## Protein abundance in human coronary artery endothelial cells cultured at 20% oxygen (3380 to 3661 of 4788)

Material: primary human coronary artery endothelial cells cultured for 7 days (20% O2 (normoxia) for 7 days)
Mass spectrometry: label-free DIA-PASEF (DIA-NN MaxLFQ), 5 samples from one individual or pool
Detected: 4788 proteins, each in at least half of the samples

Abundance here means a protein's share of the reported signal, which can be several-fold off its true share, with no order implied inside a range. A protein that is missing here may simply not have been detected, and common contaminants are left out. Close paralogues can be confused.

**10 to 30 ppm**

| gene | description |
| --- | --- |
| AACS | Acetoacetyl-CoA synthetase |
| AAMP | Angio-associated migratory cell protein |
| ABLIM1 | Actin-binding LIM protein 1 |
| ACSF3 | Malonate--CoA ligase ACSF3, mitochondrial |
| ADGRG1 | Adhesion G-protein coupled receptor G1 |
| ANKRD17/ANKHD1 | Ankyrin repeat domain-containing protein 17 |
| APAF1 | Apoptotic protease-activating factor 1 |
| APOE | Apolipoprotein E |
| ARSB | Arylsulfatase B |
| ASCC2 | Activating signal cointegrator 1 complex subunit 2 |
| ATF6B | Cyclic AMP-dependent transcription factor ATF-6 beta |
| AUP1 | Lipid droplet-regulating VLDL assembly factor AUP1 |
| BCKDHB | 2-oxoisovalerate dehydrogenase subunit beta, mitochondrial |
| BCS1L | Mitochondrial chaperone BCS1 |
| BIRC6 | Dual E2 ubiquitin-conjugating enzyme/E3 ubiquitin-protein ligase BIRC6 |
| BORCS5 | BLOC-1-related complex subunit 5 |
| BST1 | ADP-ribosyl cyclase/cyclic ADP-ribose hydrolase 2 |
| CADPS2 | Calcium-dependent secretion activator 2 |
| CAMK1 | Calcium/calmodulin-dependent protein kinase type 1 |
| CAMLG | Guided entry of tail-anchored proteins factor CAMLG |
| CAMSAP2 | Calmodulin-regulated spectrin-associated protein 2 |
| CANT1 | Soluble calcium-activated nucleotidase 1 |
| CBL | E3 ubiquitin-protein ligase CBL |
| CDC34 | Ubiquitin-conjugating enzyme E2 R1 |
| CDK1 | Cyclin-dependent kinase 1 |
| CDK9 | Cyclin-dependent kinase 9 |
| CDKN2AIP | CDKN2A-interacting protein |
| CDKN2AIPNL | CDKN2AIP N-terminal-like protein |
| CDS2 | Phosphatidate cytidylyltransferase 2 |
| CEBPZ | CCAAT/enhancer-binding protein zeta |
| CENPV | Centromere protein V |
| CHPF2 | Chondroitin sulfate glucuronyltransferase |
| CHURC1 | Protein Churchill |
| CLUH | Clustered mitochondria protein homolog |
| CNOT7 | CCR4-NOT transcription complex subunit 7 |
| CNOT9 | CCR4-NOT transcription complex subunit 9 |
| COA6 | Cytochrome c oxidase assembly factor 6 homolog |
| COG1 | Conserved oligomeric Golgi complex subunit 1 |
| CPT2 | Carnitine O-palmitoyltransferase 2, mitochondrial |
| CRNKL1 | Crooked neck-like protein 1 |
| CST3 | Cystatin-C |
| CSTF2T | Cleavage stimulation factor subunit 2 tau variant |
| CTR9 | RNA polymerase-associated protein CTR9 homolog |
| CYFIP2 | Cytoplasmic FMR1-interacting protein 2 |
| CYP51A1 | Lanosterol 14-alpha demethylase |
| DCHS1 | Protocadherin-16 |
| DCUN1D5 | DCN1-like protein 5 |
| DDB2 | DNA damage-binding protein 2 |
| DDX41 | Probable ATP-dependent RNA helicase DDX41 |
| DDX56 | Probable ATP-dependent RNA helicase DDX56 |
| DENND10 | DENN domain-containing protein 10 |
| DHCR24 | Delta(24)-sterol reductase |
| DKK3 | Dickkopf-related protein 3 |
| DLGAP4 | Disks large-associated protein 4 |
| DLGAP5 | Disks large-associated protein 5 |
| DNAJB6 | DnaJ homolog subfamily B member 6 |
| DNAJC1 | DnaJ homolog subfamily C member 1 |
| DNAJC30 | DnaJ homolog subfamily C member 30, mitochondrial |
| DNTTIP2 | Deoxynucleotidyltransferase terminal-interacting protein 2 |
| DOCK7 | Dedicator of cytokinesis protein 7 |
| DOLPP1 | Dolichyldiphosphatase 1 |
| ECD | Protein ecdysoneless homolog |
| EGLN1 | Egl nine homolog 1 |
| ELAC2 | Zinc phosphodiesterase ELAC protein 2 |
| EMC10 | ER membrane protein complex subunit 10 |
| EPHB4 | Ephrin type-B receptor 4 |
| ERCC2 | General transcription and DNA repair factor IIH helicase subunit XPD |
| ERI1 | 3'-5' exoribonuclease 1 |
| ERI3 | ERI1 exoribonuclease 3 |
| ERLEC1 | Endoplasmic reticulum lectin 1 |
| EXOSC8 | Exosome complex component RRP43 |
| F13A1 | Coagulation factor XIII A chain |
| FBXO22 | F-box only protein 22 |
| FLAD1 | FAD synthase |
| FNTB | Protein farnesyltransferase subunit beta |
| FYTTD1 | UAP56-interacting factor |
| GABPA | GA-binding protein alpha chain |
| GALNS | N-acetylgalactosamine-6-sulfatase |
| GALNT6 | Polypeptide N-acetylgalactosaminyltransferase 6 |
| GALT | Galactose-1-phosphate uridylyltransferase |
| GCSH | Glycine cleavage system H protein, mitochondrial |
| GLIPR1 | Glioma pathogenesis-related protein 1 |
| GLMN | Glomulin |
| GLTP | Glycolipid transfer protein |
| GMPR | GMP reductase 1 |
| GNPDA2 | Glucosamine-6-phosphate deaminase 2 |
| GOLPH3L | Golgi phosphoprotein 3-like |
| GOPC | Golgi-associated PDZ and coiled-coil motif-containing protein |
| GORASP1 | Golgi reassembly-stacking protein 1 |
| GPR108 | Protein GPR108 |
| GSTZ1 | Maleylacetoacetate isomerase |
| GTF2E1 | General transcription factor IIE subunit 1 |
| GTF2E2 | Transcription initiation factor IIE subunit beta |
| GTF3C5 | General transcription factor 3C polypeptide 5 |
| GUSB | Beta-glucuronidase |
| HARS2 | Histidine--tRNA ligase, mitochondrial |
| HPS6 | BLOC-2 complex member HPS6 |
| IFIT5 | Interferon-induced protein with tetratricopeptide repeats 5 |
| IFT25 | Intraflagellar transport protein 25 homolog |
| IKBKB | Inhibitor of nuclear factor kappa-B kinase subunit beta |
| INTS11 | Integrator complex subunit 11 |
| ITPKC | Inositol-trisphosphate 3-kinase C |
| ITSN2 | Intersectin-2 |
| IVNS1ABP | Influenza virus NS1A-binding protein |
| KDM1A | Lysine-specific histone demethylase 1A |
| KIAA2013 | Uncharacterized protein KIAA2013 |
| KIF1B | Kinesin-like protein KIF1B |
| KRR1 | KRR1 small subunit processome component homolog |
| KRTCAP2 | Dolichyl-diphosphooligosaccharide--protein glycosyltransferase subunit KCP2 |
| LACTB2 | Endoribonuclease LACTB2 |
| LAMB2 | Laminin subunit beta-2 |
| LDB2 | LIM domain-binding protein 2 |
| LRCH3 | DISP complex protein LRCH3 |
| LRSAM1 | E3 ubiquitin-protein ligase LRSAM1 |
| MAD2L1 | Mitotic spindle assembly checkpoint protein MAD2A |
| MAP2K4 | Dual specificity mitogen-activated protein kinase kinase 4 |
| MARK3/MARK2 | MAP/microtubule affinity-regulating kinase 3 |
| MCC | Colorectal mutant cancer protein |
| MCCC1 | Methylcrotonoyl-CoA carboxylase subunit alpha, mitochondrial |
| MEAK7 | MTOR-associated protein MEAK7 |
| METTL1 | tRNA (guanine-N(7)-)-methyltransferase |
| MFF | Mitochondrial fission factor |
| MICA | MHC class I polypeptide-related sequence A |
| MICALL1 | MICAL-like protein 1 |
| MPC2 | Mitochondrial pyruvate carrier 2 |
| MPDZ | Multiple PDZ domain protein |
| MPHOSPH10 | U3 small nucleolar ribonucleoprotein protein MPP10 |
| MPHOSPH6 | M-phase phosphoprotein 6 |
| MRM3 | rRNA methyltransferase 3, mitochondrial |
| MRPL2 | Large ribosomal subunit protein uL2m |
| MRPL52 | Large ribosomal subunit protein mL52 |
| MRPS12 | Small ribosomal subunit protein uS12m |
| MRPS18B | Small ribosomal subunit protein mS40 |
| MRPS33 | Small ribosomal subunit protein mS33 |
| MTA1 | Metastasis-associated protein MTA1 |
| NACC1 | Nucleus accumbens-associated protein 1 |
| NEDD4L | E3 ubiquitin-protein ligase NEDD4-like |
| NELFA | Negative elongation factor A |
| NF2 | Merlin |
| NFYC | Nuclear transcription factor Y subunit gamma |
| NKRF | NF-kappa-B-repressing factor |
| NMNAT1 | Nicotinamide/nicotinic acid mononucleotide adenylyltransferase 1 |
| NOB1 | RNA-binding protein NOB1 |
| NOC3L | Nucleolar complex protein 3 homolog |
| NSA2 | Ribosome biogenesis protein NSA2 homolog |
| NTAN1 | Protein N-terminal asparagine amidohydrolase |
| NUDT16 | U8 snoRNA-decapping enzyme |
| NXT1 | NTF2-related export protein 1 |
| OGT | UDP-N-acetylglucosamine--peptide N-acetylglucosaminyltransferase 110 kDa subunit |
| OTULIN | Ubiquitin thioesterase otulin |
| PALLD | Palladin |
| PALS2 | Protein PALS2 |
| PC | Pyruvate carboxylase, mitochondrial |
| PCK2 | Phosphoenolpyruvate carboxykinase [GTP], mitochondrial |
| PDE3A | cGMP-inhibited 3',5'-cyclic phosphodiesterase 3A |
| PDE6D | Retinal rod rhodopsin-sensitive cGMP 3',5'-cyclic phosphodiesterase subunit delta |
| PEAK1 | Inactive tyrosine-protein kinase PEAK1 |
| PGGT1B | Geranylgeranyl transferase type-1 subunit beta |
| PIGG | GPI ethanolamine phosphate transferase 2, catalytic subunit |
| PIH1D1 | PIH1 domain-containing protein 1 |
| PIP4K2B | Phosphatidylinositol 5-phosphate 4-kinase type-2 beta |
| PLA2G15 | Lysosomal phospholipase A and acyltransferase |
| PLD1 | Phospholipase D1 |
| PLEK2 | Pleckstrin-2 |
| PNO1 | RNA-binding protein PNO1 |
| POGLUT2 | Protein O-glucosyltransferase 2 |
| POLE3 | DNA polymerase epsilon subunit 3 |
| POLR1A | DNA-directed RNA polymerase I subunit RPA1 |
| POLR1G | DNA-directed RNA polymerase I subunit RPA34 |
| POP7 | Ribonuclease P protein subunit p20 |
| PPIP5K2 | Inositol hexakisphosphate and diphosphoinositol-pentakisphosphate kinase 2 |
| PPP1R11 | E3 ubiquitin-protein ligase PPP1R11 |
| PPP3CC | Serine/threonine-protein phosphatase 2B catalytic subunit gamma isoform |
| PREPL | Prolyl endopeptidase-like |
| PRKD2 | Serine/threonine-protein kinase D2 |
| PRXL2B | Prostamide/prostaglandin F synthase |
| PTP4A1 | Protein tyrosine phosphatase type IVA 1 |
| PTPRA | Receptor-type tyrosine-protein phosphatase alpha |
| PTPRE | Receptor-type tyrosine-protein phosphatase epsilon |
| PUDP | Pseudouridine-5'-phosphatase |
| PYCR3 | Pyrroline-5-carboxylate reductase 3 |
| QRICH1 | Transcriptional regulator QRICH1 |
| RAB23 | Ras-related protein Rab-23 |
| RAB29 | Ras-related protein Rab-7L1 |
| RAB4B | Ras-related protein Rab-4B |
| RALGAPA2 | Ral GTPase-activating protein subunit alpha-2 |
| RAP2C | Ras-related protein Rap-2c |
| RAPGEF1 | Rap guanine nucleotide exchange factor 1 |
| RBBP9 | Serine hydrolase RBBP9 |
| RBCK1 | RanBP-type and C3HC4-type zinc finger-containing protein 1 |
| RBM12B | RNA-binding protein 12B |
| RBM34 | RNA-binding protein 34 |
| RBM5 | RNA-binding protein 5 |
| RELCH | RAB11-binding protein RELCH |
| RFC5 | Replication factor C subunit 5 |
| RFK | Riboflavin kinase |
| RGS3 | Regulator of G-protein signaling 3 |
| RHOT1 | Mitochondrial Rho GTPase 1 |
| RIDA | 2-iminobutanoate/2-iminopropanoate deaminase |
| RILPL1 | RILP-like protein 1 |
| RMDN3 | Regulator of microtubule dynamics protein 3 |
| RNF14 | E3 ubiquitin-protein ligase RNF14 |
| RNF181 | E3 ubiquitin-protein ligase RNF181 |
| RNF213 | E3 ubiquitin-protein ligase RNF213 |
| RNF40 | E3 ubiquitin-protein ligase BRE1B |
| RNF7 | RING-box protein 2 |
| RPP25 | Ribonuclease P protein subunit p25 |
| RRP8 | Ribosomal RNA-processing protein 8 |
| RTF2 | Replication termination factor 2 |
| RWDD4 | RWD domain-containing protein 4 |
| SACS | Sacsin |
| SDAD1 | Protein SDA1 homolog |
| SDR39U1 | Epimerase family protein SDR39U1 |
| SEH1L | Nucleoporin SEH1 |
| SELENOO | Protein adenylyltransferase SelO, mitochondrial |
| SH3D19 | SH3 domain-containing protein 19 |
| SHMT1 | Serine hydroxymethyltransferase, cytosolic |
| SHPK | Sedoheptulokinase |
| SIL1 | Nucleotide exchange factor SIL1 |
| SLC44A1 | Choline transporter-like protein 1 |
| SMAD2 | Mothers against decapentaplegic homolog 2 |
| SNX17 | Sorting nexin-17 |
| SNX27 | Sorting nexin-27 |
| SPOCK1 | Testican-1 |
| SRPK1 | SRSF protein kinase 1 |
| SRPK2/SRPK1 | SRSF protein kinase 2 |
| STAT2 | Signal transducer and activator of transcription 2 |
| STAU2 | Double-stranded RNA-binding protein Staufen homolog 2 |
| STEEP1 | STING ER exit protein |
| STX18 | Syntaxin-18 |
| SUPT4H1 | Transcription elongation factor SPT4 |
| SYMPK | Symplekin |
| TAOK3 | Serine/threonine-protein kinase TAO3 |
| TBC1D10B | TBC1 domain family member 10B |
| TBC1D2B | TBC1 domain family member 2B |
| TBC1D5 | TBC1 domain family member 5 |
| TFCP2 | Alpha-globin transcription factor CP2 |
| TFPI | Tissue factor pathway inhibitor |
| TGOLN2 | Trans-Golgi network integral membrane protein 2 |
| TIMP2 | Metalloproteinase inhibitor 2 |
| TLK2 | Serine/threonine-protein kinase tousled-like 2 |
| TM9SF1 | Transmembrane 9 superfamily member 1 |
| TMCC3 | Transmembrane and coiled-coil domain protein 3 |
| TMED8 | Protein TMED8 |
| TMEM181 | Transmembrane protein 181 |
| TMT1A | Thiol S-methyltransferase TMT1A |
| TMX2 | Thioredoxin-related transmembrane protein 2 |
| TPRKB | EKC/KEOPS complex subunit TPRKB |
| TRAPPC1 | Trafficking protein particle complex subunit 1 |
| TRAPPC2L | Trafficking protein particle complex subunit 2-like protein |
| TRIM22 | E3 ubiquitin-protein ligase TRIM22 |
| TRIM26 | Tripartite motif-containing protein 26 |
| TRIP11 | Thyroid receptor-interacting protein 11 |
| TRIP13 | Pachytene checkpoint protein 2 homolog |
| TRNT1 | CCA tRNA nucleotidyltransferase 1, mitochondrial |
| TUT7 | Terminal uridylyltransferase 7 |
| TYMS | Thymidylate synthase |
| UBE2V2 | Ubiquitin-conjugating enzyme E2 variant 2 |
| UBE3A | Ubiquitin-protein ligase E3A |
| UBE4A | Ubiquitin conjugation factor E4 A |
| UBR5 | E3 ubiquitin-protein ligase UBR5 |
| UBTD1 | Ubiquitin domain-containing protein 1 |
| UBXN6 | UBX domain-containing protein 6 |
| USE1 | Vesicle transport protein USE1 |
| UTP14A | U3 small nucleolar RNA-associated protein 14 homolog A |
| UTP4 | U3 small nucleolar RNA-associated protein 4 homolog |
| UVRAG | UV radiation resistance-associated gene protein |
| VAV2 | Guanine nucleotide exchange factor VAV2 |
| VCPIP1 | Deubiquitinating protein VCPIP1 |
| VIPAS39 | Spermatogenesis-defective protein 39 homolog |
| VPS18 | Vacuolar protein sorting-associated protein 18 homolog |
| WASHC2A/WASHC2C | WASH complex subunit 2A |
| WDR11 | WD repeat-containing protein 11 |
| WDR70 | WD repeat-containing protein 70 |
| WDR74 | WD repeat-containing protein 74 |
| YIF1B | Protein YIF1B |
| YTHDC1 | YTH domain-containing protein 1 |
| YTHDF2 | YTH domain-containing family protein 2 |
| YY1 | Transcriptional repressor protein YY1 |
| ZC3H7B | Zinc finger CCCH domain-containing protein 7B |
| ZNF346 | Zinc finger protein 346 |
| ZZEF1 | Zinc finger ZZ-type and EF-hand domain-containing protein 1 |